## Caenorhabditis elegans exos-4.2 EXOSome (Multiexonuclease complex) component [Q9N4P9]

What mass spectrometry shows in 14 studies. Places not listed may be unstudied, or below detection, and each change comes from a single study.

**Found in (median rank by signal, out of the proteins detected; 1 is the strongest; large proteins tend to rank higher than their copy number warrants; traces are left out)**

whole body — rank 2200 of 5100 (3 studies, 1900 to 2800)
whole organism — rank 2200 of 4900 (3 studies, 2000 to 3300)
gonad — rank 1600 of 2500 (1 study)
whole animal — rank 2400 of 5000 (3 studies, 2000 to 3200)
dauer larva — rank 1900 of 3100 (1 study)
larva — rank 2000 of 3300 (1 study)
young adult — rank 3000 of 5400 (1 study)

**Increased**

whole adult Caenorhabditis elegans worms fed E. coli HT115 | ncl-1 RNAi vs control RNAi at adult day 6 | 1.8x (n=5)
whole adult Caenorhabditis elegans worms fed E. coli HT115 | ncl-1 RNAi vs control RNAi at adult day 12 | 1.9x (n=5)

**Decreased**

whole L1 larvae of Caenorhabditis elegans (wild type N2) | UV-B (60 mJ/cm2, 6 h) vs mock treatment | 1.5x (n=5)
whole adult C. elegans worms | daf-2(e1370) vs wild type, both at day 15 of adulthood | 7.5x (n=4)
1-day-old adult Caenorhabditis elegans wild-type worms | cisplatin (300 ug/ml, 6 h) vs untreated | 1.6x (n=4)

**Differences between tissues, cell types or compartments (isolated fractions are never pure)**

Caenorhabditis elegans | gonad vs intestine, tissue pooled from five worms | 2.8x higher (n=4)